## Mus musculus Npy – Pro-neuropeptide Y

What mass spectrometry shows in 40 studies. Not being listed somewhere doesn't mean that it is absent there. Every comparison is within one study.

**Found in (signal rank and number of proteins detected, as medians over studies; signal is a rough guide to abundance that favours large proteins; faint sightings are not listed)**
MIN6 cells  rank 380 of 5600 (2 studies, 9 to 750)
somatosensory cortex  rank 110 of 250 (1 study)
cerebrospinal fluid  rank 340 of 1800 (5 studies, 220 to 650)
hypothalamus  rank 1700 of 6300 (5 studies, 9 to 4100)
hippocampus  rank 2400 of 6500 (9 studies, middle half 1200 to 3000)
brain  rank 2500 of 6600 (7 studies, 760 to 5700)
motor cortex  rank 1400 of 2100 (1 study)
cerebral cortex  rank 2800 of 7100 (4 studies, 480 to 5600)
large intestine  rank 3200 of 7300 (1 study)
frontal cortex  rank 2500 of 4000 (2 studies, 830 to 4200)
striatum  rank 3100 of 6100 (2 studies, 2300 to 3900)
bone marrow  rank 3500 of 6200 (1 study)
cortex  rank 4400 of 6700 (1 study)
lung  rank 4800 of 7000 (1 study)
neuroblastoma tumor  rank 5400 of 8200 (2 studies, 4300 to 6500)
thalamus  rank 5800 of 8800 (1 study)

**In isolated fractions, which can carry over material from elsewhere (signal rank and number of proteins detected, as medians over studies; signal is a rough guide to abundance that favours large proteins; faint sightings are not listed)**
brain, peptide fraction (molecular weight cut-off filtrate)  rank 37 of 630 (1 study)
MIN6 cells, extracellular vesicles  rank 180 of 1100 (1 study)

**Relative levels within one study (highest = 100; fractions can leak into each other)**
cerebral cortex 100, hippocampus 79, cerebellum 19
heart 100, brain 52, large intestine 26, lung 25, down to bone marrow 21

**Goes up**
brain of C57BL/6J mice; 4 weeks vs 1 week of age: 2× (n=9)

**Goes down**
cerebrospinal fluid of mice; A30P alpha-synuclein transgenic vs wild type, at 18 months of age: 1.9× (n=6)
small extracellular vesicles secreted by mouse MIN6 beta cells; EVs from cytokine-treated cells vs EVs from untreated cells: quantified only in control EVs (n=3)